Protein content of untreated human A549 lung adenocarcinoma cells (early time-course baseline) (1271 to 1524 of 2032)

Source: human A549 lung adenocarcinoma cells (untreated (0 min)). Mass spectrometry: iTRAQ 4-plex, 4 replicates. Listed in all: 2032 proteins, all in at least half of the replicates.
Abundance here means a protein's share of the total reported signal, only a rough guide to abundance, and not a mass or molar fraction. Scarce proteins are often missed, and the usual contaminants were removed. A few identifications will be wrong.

| rank | gene | name | share (ppm) | seen in |
| --- | --- | --- | --- | --- |
| 1271 | DHCR7 | 7-dehydrocholesterol reductase | 100 | 4/4 |
| 1272 | SEC61A1/SEC61A2 | Protein transport protein Sec61 subunit alpha isoform 1 | 100 | 4/4 |
| 1273 | TNS4 | Tensin-4 | 100 | 4/4 |
| 1274 | ATP6V1E1 | V-type proton ATPase subunit E 1 | 100 | 4/4 |
| 1275 | PPP1R14A | Protein phosphatase 1 regulatory subunit 14A | 100 | 4/4 |
| 1276 | MRPS22 | Small ribosomal subunit protein mS22 | 100 | 3/4 |
| 1277 | IGBP1 | Immunoglobulin-binding protein 1 | 100 | 4/4 |
| 1278 | AIP | AH receptor-interacting protein | 100 | 4/4 |
| 1279 | UBXN1 | UBX domain-containing protein 1 | 100 | 4/4 |
| 1280 | TNPO3 | Transportin-3 | 100 | 4/4 |
| 1281 | GAA | Lysosomal alpha-glucosidase | 99 | 4/4 |
| 1282 | USP9X | Ubiquitin carboxyl-terminal hydrolase 9X | 99 | 4/4 |
| 1283 | IRF2BP2 | Interferon regulatory factor 2-binding protein 2 | 99 | 4/4 |
| 1284 | HEXB | Beta-hexosaminidase subunit beta | 99 | 4/4 |
| 1285 | OGDH | 2-oxoglutarate dehydrogenase complex component E1 | 99 | 4/4 |
| 1286 | FADS2 | Acyl-CoA 6-desaturase | 98 | 4/4 |
| 1287 | BRIX1 | Ribosome biogenesis protein BRX1 homolog | 98 | 4/4 |
| 1288 | EIF3E | Eukaryotic translation initiation factor 3 subunit E | 98 | 4/4 |
| 1289 | DYNLT1 | Dynein light chain Tctex-type 1 | 98 | 4/4 |
| 1290 | POLR2B | DNA-directed RNA polymerase II subunit RPB2 | 98 | 4/4 |
| 1291 | UBR4 | E3 ubiquitin-protein ligase UBR4 | 98 | 4/4 |
| 1292 | MOB1A/MOB1B | MOB kinase activator 1A | 98 | 4/4 |
| 1293 | APEH | Acylamino-acid-releasing enzyme | 97 | 4/4 |
| 1294 | LRRC47 | Leucine-rich repeat-containing protein 47 | 97 | 4/4 |
| 1295 | NIBAN2 | Protein Niban 2 | 97 | 4/4 |
| 1296 | ARF5 | ADP-ribosylation factor 5 | 97 | 4/4 |
| 1297 | MYG1 | MYG1 exonuclease | 97 | 4/4 |
| 1298 | GRWD1 | Glutamate-rich WD repeat-containing protein 1 | 97 | 4/4 |
| 1299 | BCAT2 | Branched-chain-amino-acid aminotransferase, mitochondrial | 97 | 4/4 |
| 1300 | S100A16 | Protein S100-A16 | 96 | 4/4 |
| 1301 | DLAT | Dihydrolipoyllysine-residue acetyltransferase component of pyruvate dehydrogenase complex, mitochondrial | 96 | 4/4 |
| 1302 | UBE2Z | Ubiquitin-conjugating enzyme E2 Z | 95 | 3/4 |
| 1303 | PGRMC2 | Membrane-associated progesterone receptor component 2 | 95 | 4/4 |
| 1304 | TRMT10C | tRNA methyltransferase 10 homolog C | 95 | 4/4 |
| 1305 | UMPS | Uridine 5'-monophosphate synthase | 95 | 4/4 |
| 1306 | PREP | Prolyl endopeptidase | 95 | 4/4 |
| 1307 | CHERP | Calcium homeostasis endoplasmic reticulum protein | 95 | 3/4 |
| 1308 | NUCB2 | Nucleobindin-2 | 95 | 4/4 |
| 1309 | RBBP4 | Histone-binding protein RBBP4 | 95 | 4/4 |
| 1310 | DNM2 | Dynamin-2 | 94 | 4/4 |
| 1311 | PQBP1 | Polyglutamine-binding protein 1 | 94 | 4/4 |
| 1312 | POLR2E | DNA-directed RNA polymerases I, II, and III subunit RPABC1 | 94 | 4/4 |
| 1313 | MAP2K6/MAP2K3 | Dual specificity mitogen-activated protein kinase kinase 6 | 93 | 3/4 |
| 1314 | GORASP2 | Golgi reassembly-stacking protein 2 | 93 | 4/4 |
| 1315 | POLR2A | DNA-directed RNA polymerase II subunit RPB1 | 93 | 4/4 |
| 1316 | DTYMK | Thymidylate kinase | 93 | 4/4 |
| 1317 | CHMP2B | Charged multivesicular body protein 2b | 93 | 4/4 |
| 1318 | UBA6 | Ubiquitin-like modifier-activating enzyme 6 | 93 | 4/4 |
| 1319 | LMAN2 | Vesicular integral-membrane protein VIP36 | 93 | 4/4 |
| 1320 | GLYR1 | Cytokine-like nuclear factor N-PAC | 92 | 4/4 |
| 1321 | ME2 | NAD-dependent malic enzyme, mitochondrial | 92 | 4/4 |
| 1322 | CRIP2 | Cysteine-rich protein 2 | 92 | 4/4 |
| 1323 | MRE11 | Double-strand break repair protein MRE11 | 92 | 4/4 |
| 1324 | CTSZ | Cathepsin Z | 92 | 4/4 |
| 1325 | CYB5R3 | NADH-cytochrome b5 reductase 3 | 92 | 4/4 |
| 1326 | COPS4 | COP9 signalosome complex subunit 4 | 91 | 4/4 |
| 1327 | UQCRQ | Cytochrome b-c1 complex subunit 8 | 91 | 3/4 |
| 1328 | PAIP1 | Polyadenylate-binding protein-interacting protein 1 | 91 | 4/4 |
| 1329 | BID | BH3-interacting domain death agonist | 90 | 4/4 |
| 1330 | NCBP1 | Nuclear cap-binding protein subunit 1 | 90 | 4/4 |
| 1331 | ARL8B/ARL8A | ADP-ribosylation factor-like protein 8B | 90 | 4/4 |
| 1332 | COX6C | Cytochrome c oxidase subunit 6C | 90 | 4/4 |
| 1333 | PCNP | PEST proteolytic signal-containing nuclear protein | 90 | 4/4 |
| 1334 | ATP6V1A | V-type proton ATPase catalytic subunit A | 89 | 4/4 |
| 1335 | PHF5A | PHD finger-like domain-containing protein 5A | 89 | 4/4 |
| 1336 | SF3A2 | Splicing factor 3A subunit 2 | 89 | 4/4 |
| 1337 | ITGA2 | Integrin alpha-2 | 89 | 4/4 |
| 1338 | DDX42 | ATP-dependent RNA helicase DDX42 | 88 | 4/4 |
| 1339 | CAMK2D | Calcium/calmodulin-dependent protein kinase type II subunit delta | 88 | 4/4 |
| 1340 | KPNA1 | Importin subunit alpha-5 | 88 | 4/4 |
| 1341 | FLII | Protein flightless-1 homolog | 88 | 4/4 |
| 1342 | TIMM44 | Mitochondrial import inner membrane translocase subunit TIM44 | 88 | 4/4 |
| 1343 | GNAS | Guanine nucleotide-binding protein G(s) subunit alpha isoforms short | 87 | 4/4 |
| 1344 | TIMM9 | Mitochondrial import inner membrane translocase subunit Tim9 | 87 | 4/4 |
| 1345 | ARPC4 | Actin-related protein 2/3 complex subunit 4 | 87 | 4/4 |
| 1346 | PSMD10 | 26S proteasome non-ATPase regulatory subunit 10 | 87 | 4/4 |
| 1347 | POLR1E | DNA-directed RNA polymerase I subunit RPA49 | 87 | 3/4 |
| 1348 | DDX54 | ATP-dependent RNA helicase DDX54 | 87 | 3/4 |
| 1349 | TBRG4 | FAST kinase domain-containing protein 4 | 86 | 4/4 |
| 1350 | TMEM43 | Transmembrane protein 43 | 86 | 4/4 |
| 1351 | GGH | Gamma-glutamyl hydrolase | 86 | 4/4 |
| 1352 | LIMS1 | LIM and senescent cell antigen-like-containing domain protein 1 | 85 | 4/4 |
| 1353 | PSMD5 | 26S proteasome non-ATPase regulatory subunit 5 | 84 | 4/4 |
| 1354 | TBCE | Tubulin-specific chaperone E | 84 | 4/4 |
| 1355 | BZW2 | eIF5-mimic protein 1 | 84 | 4/4 |
| 1356 | DTD1 | D-aminoacyl-tRNA deacylase 1 | 83 | 4/4 |
| 1357 | ATP6V1B2 | V-type proton ATPase subunit B, brain isoform | 83 | 4/4 |
| 1358 | GBF1 | Golgi-specific brefeldin A-resistance guanine nucleotide exchange factor 1 | 83 | 3/4 |
| 1359 | LAMC1 | Laminin subunit gamma-1 | 83 | 4/4 |
| 1360 | FDFT1 | Squalene synthase | 83 | 4/4 |
| 1361 | CCDC6 | Coiled-coil domain-containing protein 6 | 83 | 4/4 |
| 1362 | TECR | Very-long-chain enoyl-CoA reductase | 82 | 4/4 |
| 1363 | HACD2 | Very-long-chain (3R)-3-hydroxyacyl-CoA dehydratase 2 | 82 | 4/4 |
| 1364 | HTATIP2 | Protein HTATIP2 | 82 | 4/4 |
| 1365 | DNPH1 | 5-hydroxymethyl-dUMP N-hydrolase | 81 | 3/4 |
| 1366 | ASNS | Asparagine synthetase [glutamine-hydrolyzing] | 81 | 4/4 |
| 1367 | PRPF3 | U4/U6 small nuclear ribonucleoprotein Prp3 | 81 | 4/4 |
| 1368 | COPE | Coatomer subunit epsilon | 81 | 4/4 |
| 1369 | UFD1 | Ubiquitin recognition factor in ER-associated degradation protein 1 | 80 | 4/4 |
| 1370 | MRPL53 | Large ribosomal subunit protein mL53 | 80 | 3/4 |
| 1371 | CAPG | Macrophage-capping protein | 80 | 4/4 |
| 1372 | IPO9 | Importin-9 | 80 | 4/4 |
| 1373 | CPLX2 | Complexin-2 | 80 | 4/4 |
| 1374 | GIPC1 | PDZ domain-containing protein GIPC1 | 80 | 4/4 |
| 1375 | ALDH16A1 | Aldehyde dehydrogenase family 16 member A1 | 79 | 4/4 |
| 1376 | NUP153 | Nuclear pore complex protein Nup153 | 79 | 4/4 |
| 1377 | RRAS | Ras-related protein R-Ras | 79 | 4/4 |
| 1378 | CDC5L | Cell division cycle 5-like protein | 78 | 4/4 |
| 1379 | NCKAP1 | Nck-associated protein 1 | 78 | 3/4 |
| 1380 | PBK | Lymphokine-activated killer T-cell-originated protein kinase | 78 | 4/4 |
| 1381 | ARFGAP1 | ADP-ribosylation factor GTPase-activating protein 1 | 78 | 4/4 |
| 1382 | AGR2 | Anterior gradient protein 2 homolog | 78 | 3/4 |
| 1383 | ENSA | Alpha-endosulfine | 78 | 2/4 |
| 1384 | ALDH1B1 | Aldehyde dehydrogenase X, mitochondrial | 78 | 4/4 |
| 1385 | ACTA1/ACTC1/ACTG2/… | Actin, alpha skeletal muscle | 77 | 4/4 |
| 1386 | TBC1D4 | TBC1 domain family member 4 | 77 | 4/4 |
| 1387 | SUGT1 | Protein SGT1 homolog | 77 | 4/4 |
| 1388 | PAF1 | RNA polymerase II-associated factor 1 homolog | 77 | 3/4 |
| 1389 | TOMM34 | Mitochondrial import receptor subunit TOM34 | 77 | 4/4 |
| 1390 | CYFIP1 | Cytoplasmic FMR1-interacting protein 1 | 77 | 4/4 |
| 1391 | USP10 | Ubiquitin carboxyl-terminal hydrolase 10 | 76 | 4/4 |
| 1392 | MT-CO2 | Cytochrome c oxidase subunit 2 | 76 | 3/4 |
| 1393 | MIEN1 | Migration and invasion enhancer 1 | 76 | 3/4 |
| 1394 | PDCD11 | Protein RRP5 homolog | 76 | 4/4 |
| 1395 | LRRFIP1 | Leucine-rich repeat flightless-interacting protein 1 | 76 | 4/4 |
| 1396 | GSTK1 | Glutathione S-transferase kappa 1 | 76 | 4/4 |
| 1397 | FAM107B | Protein FAM107B | 76 | 4/4 |
| 1398 | HCFC1 | Host cell factor 1 | 76 | 4/4 |
| 1399 | LMAN1 | Protein ERGIC-53 | 75 | 4/4 |
| 1400 | DIABLO | Diablo IAP-binding mitochondrial protein | 75 | 3/4 |
| 1401 | HSPBP1 | Hsp70-binding protein 1 | 75 | 4/4 |
| 1402 | NDUFAF2 | NADH dehydrogenase [ubiquinone] 1 alpha subcomplex assembly factor 2 | 75 | 4/4 |
| 1403 | FAM120A | Constitutive coactivator of PPAR-gamma-like protein 1 | 75 | 4/4 |
| 1404 | RIC8A | Chaperone Ric-8A | 74 | 4/4 |
| 1405 | NDUFV2 | NADH dehydrogenase [ubiquinone] flavoprotein 2, mitochondrial | 74 | 4/4 |
| 1406 | PGM2 | Phosphopentomutase | 74 | 4/4 |
| 1407 | GCSH | Glycine cleavage system H protein, mitochondrial | 74 | 4/4 |
| 1408 | NRP1 | Neuropilin-1 | 74 | 4/4 |
| 1409 | GADD45GIP1 | Large ribosomal subunit protein mL64 | 74 | 4/4 |
| 1410 | NAA25 | N-alpha-acetyltransferase 25, NatB auxiliary subunit | 73 | 4/4 |
| 1411 | CXCL5 | C-X-C motif chemokine 5 | 73 | 3/4 |
| 1412 | NPM3 | Nucleoplasmin-3 | 73 | 4/4 |
| 1413 | ACBD3 | Golgi resident protein GCP60 | 73 | 4/4 |
| 1414 | TBCD | Tubulin-specific chaperone D | 73 | 3/4 |
| 1415 | GFUS | GDP-L-fucose synthase | 72 | 4/4 |
| 1416 | CTSL/CTSL3P | Procathepsin L | 72 | 3/4 |
| 1417 | KGD4 | Alpha-ketoglutarate dehydrogenase component 4 | 72 | 4/4 |
| 1418 | ABCF2 | ATP-binding cassette sub-family F member 2 | 71 | 4/4 |
| 1419 | CSRP2 | Cysteine and glycine-rich protein 2 | 71 | 3/4 |
| 1420 | NUBP2 | Cytosolic Fe-S cluster assembly factor NUBP2 | 71 | 4/4 |
| 1421 | RO60 | RNA-binding protein RO60 | 71 | 3/4 |
| 1422 | UBE2I | SUMO-conjugating enzyme UBC9 | 71 | 4/4 |
| 1423 | PRKACA/PRKACB | cAMP-dependent protein kinase catalytic subunit alpha | 71 | 3/4 |
| 1424 | SLC27A2 | Long-chain fatty acid transport protein 2 | 71 | 4/4 |
| 1425 | MAP2K1 | Dual specificity mitogen-activated protein kinase kinase 1 | 70 | 3/4 |
| 1426 | MRPL40 | Large ribosomal subunit protein mL40 | 70 | 4/4 |
| 1427 | SLC2A1 | Solute carrier family 2, facilitated glucose transporter member 1 | 70 | 3/4 |
| 1428 | MRPL23 | Large ribosomal subunit protein uL23m | 70 | 4/4 |
| 1429 | MRPS27 | Small ribosomal subunit protein mS27 | 70 | 4/4 |
| 1430 | MRPL50 | Large ribosomal subunit protein mL50 | 70 | 4/4 |
| 1431 | P4HA1 | Prolyl 4-hydroxylase subunit alpha-1 | 70 | 4/4 |
| 1432 | HDGFL2 | Hepatoma-derived growth factor-related protein 2 | 69 | 3/4 |
| 1433 | DNAJB11 | DnaJ homolog subfamily B member 11 | 69 | 4/4 |
| 1434 | PSMB4 | Proteasome subunit beta type-4 | 69 | 4/4 |
| 1435 | TMEM109 | Voltage-gated monoatomic cation channel TMEM109 | 69 | 4/4 |
| 1436 | RAD21 | Double-strand-break repair protein rad21 homolog | 69 | 3/4 |
| 1437 | METAP1 | Methionine aminopeptidase 1 | 69 | 4/4 |
| 1438 | CLPX | ATP-dependent clpX-like chaperone, mitochondrial | 69 | 4/4 |
| 1439 | GBE1 | 1,4-alpha-glucan-branching enzyme | 68 | 4/4 |
| 1440 | TSFM | Elongation factor Ts, mitochondrial | 68 | 3/4 |
| 1441 | CARS1 | Cysteine--tRNA ligase, cytoplasmic | 68 | 4/4 |
| 1442 | PRPF31 | U4/U6 small nuclear ribonucleoprotein Prp31 | 68 | 4/4 |
| 1443 | TIMM8A | Mitochondrial import inner membrane translocase subunit Tim8 A | 68 | 3/4 |
| 1444 | WASF2 | Actin-binding protein WASF2 | 68 | 4/4 |
| 1445 | PAK4 | Serine/threonine-protein kinase PAK 4 | 68 | 4/4 |
| 1446 | MLEC | Malectin | 67 | 4/4 |
| 1447 | TNFAIP2 | Tumor necrosis factor alpha-induced protein 2 | 67 | 4/4 |
| 1448 | DRG1 | Developmentally-regulated GTP-binding protein 1 | 67 | 3/4 |
| 1449 | SNRPC | U1 small nuclear ribonucleoprotein C | 67 | 2/4 |
| 1450 | CTSA | Lysosomal protective protein | 67 | 4/4 |
| 1451 | MESD | LRP chaperone MESD | 67 | 4/4 |
| 1452 | GSN | Gelsolin | 67 | 3/4 |
| 1453 | FUBP3 | Far upstream element-binding protein 3 | 67 | 4/4 |
| 1454 | NDE1/NDEL1 | Nuclear distribution protein nudE homolog 1 | 67 | 3/4 |
| 1455 | MYO1E | Unconventional myosin-Ie | 67 | 4/4 |
| 1456 | HCCS | Holocytochrome c-type synthase | 66 | 3/4 |
| 1457 | RAB18 | Ras-related protein Rab-18 | 66 | 4/4 |
| 1458 | NUP133 | Nuclear pore complex protein Nup133 | 66 | 4/4 |
| 1459 | MCRIP1 | Mapk-regulated corepressor-interacting protein 1 | 66 | 4/4 |
| 1460 | NENF | Neudesin | 65 | 4/4 |
| 1461 | USP15 | Ubiquitin carboxyl-terminal hydrolase 15 | 65 | 4/4 |
| 1462 | RBM25 | RNA-binding protein 25 | 65 | 4/4 |
| 1463 | LSM7/CASKIN2 | U6 snRNA-associated Sm-like protein LSm7 | 65 | 2/4 |
| 1464 | UFM1 | Ubiquitin-fold modifier 1 | 65 | 4/4 |
| 1465 | ABCF1 | ATP-binding cassette sub-family F member 1 | 65 | 4/4 |
| 1466 | SSR4 | Translocon-associated protein subunit delta | 65 | 4/4 |
| 1467 | NPC1 | NPC intracellular cholesterol transporter 1 | 65 | 4/4 |
| 1468 | USP39 | Ubiquitin carboxyl-terminal hydrolase 39 | 65 | 4/4 |
| 1469 | AP1G1 | AP-1 complex subunit gamma-1 | 65 | 3/4 |
| 1470 | NOC3L | Nucleolar complex protein 3 homolog | 65 | 4/4 |
| 1471 | PYM1 | Partner of Y14 and mago | 64 | 3/4 |
| 1472 | NDUFA10 | NADH dehydrogenase [ubiquinone] 1 alpha subcomplex subunit 10, mitochondrial | 64 | 4/4 |
| 1473 | ERMP1 | Endoplasmic reticulum metallopeptidase 1 | 64 | 3/4 |
| 1474 | MCU | Calcium uniporter protein, mitochondrial | 64 | 4/4 |
| 1475 | GSK3A | Glycogen synthase kinase-3 alpha | 64 | 4/4 |
| 1476 | TIPRL | TIP41-like protein | 64 | 4/4 |
| 1477 | DUT | Deoxyuridine 5'-triphosphate nucleotidohydrolase, mitochondrial | 63 | 4/4 |
| 1478 | EIF2B2 | Translation initiation factor eIF2B subunit beta | 63 | 4/4 |
| 1479 | TTC1 | Tetratricopeptide repeat protein 1 | 63 | 3/4 |
| 1480 | RPL39P5/RPL39 | Putative ribosomal protein eL39-like 5 | 63 | 4/4 |
| 1481 | MMS19 | MMS19 nucleotide excision repair protein homolog | 62 | 4/4 |
| 1482 | POLE3 | DNA polymerase epsilon subunit 3 | 62 | 4/4 |
| 1483 | POLR1C | DNA-directed RNA polymerases I and III subunit RPAC1 | 62 | 4/4 |
| 1484 | PWP2 | Periodic tryptophan protein 2 homolog | 62 | 4/4 |
| 1485 | CD81 | CD81 antigen | 62 | 4/4 |
| 1486 | NFU1 | NFU1 iron-sulfur cluster scaffold homolog, mitochondrial | 62 | 4/4 |
| 1487 | TM9SF4 | Transmembrane 9 superfamily member 4 | 61 | 4/4 |
| 1488 | PAPSS2 | Bifunctional 3'-phosphoadenosine 5'-phosphosulfate synthase 2 | 61 | 3/4 |
| 1489 | FKBP10 | Peptidyl-prolyl cis-trans isomerase FKBP10 | 61 | 4/4 |
| 1490 | NDUFC2/NDUFC2-KCTD14 | NADH dehydrogenase [ubiquinone] 1 subunit C2 | 61 | 3/4 |
| 1491 | MAGOH/MAGOHB | Protein mago nashi homolog | 61 | 3/4 |
| 1492 | NCAPG | Condensin complex subunit 3 | 61 | 3/4 |
| 1493 | LIG1 | DNA ligase 1 | 60 | 4/4 |
| 1494 | DUSP3 | Dual specificity protein phosphatase 3 | 60 | 4/4 |
| 1495 | LOXL2 | Lysyl oxidase homolog 2 | 60 | 3/4 |
| 1496 | BAX | Apoptosis regulator BAX | 59 | 4/4 |
| 1497 | SOD2 | Superoxide dismutase [Mn], mitochondrial | 59 | 4/4 |
| 1498 | EGLN1 | Egl nine homolog 1 | 59 | 4/4 |
| 1499 | MRPS12 | Small ribosomal subunit protein uS12m | 59 | 3/4 |
| 1500 | COPG2 | Coatomer subunit gamma-2 | 59 | 4/4 |
| 1501 | HEXIM1 | Protein HEXIM1 | 59 | 4/4 |
| 1502 | HMBS | Porphobilinogen deaminase | 59 | 4/4 |
| 1503 | INA | Alpha-internexin | 59 | 4/4 |
| 1504 | ETHE1 | Persulfide dioxygenase ETHE1, mitochondrial | 58 | 2/4 |
| 1505 | ZC3HAV1 | Zinc finger CCCH-type antiviral protein 1 | 58 | 3/4 |
| 1506 | ARL6IP5 | PRA1 family protein 3 | 58 | 4/4 |
| 1507 | QKI | KH domain-containing RNA-binding protein QKI | 58 | 3/4 |
| 1508 | GPX8 | Probable glutathione peroxidase 8 | 58 | 3/4 |
| 1509 | DDX47 | Probable ATP-dependent RNA helicase DDX47 | 57 | 4/4 |
| 1510 | NOMO3/NOMO1/NOMO2 | BOS complex subunit NOMO3 | 57 | 4/4 |
| 1511 | MCTS1 | Malignant T-cell-amplified sequence 1 | 57 | 4/4 |
| 1512 | ANAPC7 | Anaphase-promoting complex subunit 7 | 57 | 3/4 |
| 1513 | RPL22L1 | Ribosomal protein eL22-like | 57 | 4/4 |
| 1514 | NUDT1 | Oxidized purine nucleoside triphosphate hydrolase | 57 | 3/4 |
| 1515 | ACTL6A/ACTL6B | Actin-like protein 6A | 57 | 3/4 |
| 1516 | GTPBP4 | GTP-binding protein 4 | 57 | 4/4 |
| 1517 | CISD1 | CDGSH iron-sulfur domain-containing protein 1 | 57 | 4/4 |
| 1518 | NAT10 | RNA cytidine acetyltransferase | 57 | 4/4 |
| 1519 | MRPL3 | Large ribosomal subunit protein uL3m | 57 | 2/4 |
| 1520 | NCAPH | Condensin complex subunit 2 | 56 | 4/4 |
| 1521 | UBQLN1 | Ubiquilin-1 | 56 | 4/4 |
| 1522 | VBP1 | Prefoldin subunit 3 | 56 | 4/4 |
| 1523 | RPA3 | Replication protein A 14 kDa subunit | 56 | 4/4 |
| 1524 | TKFC | Triokinase/FMN cyclase | 56 | 4/4 |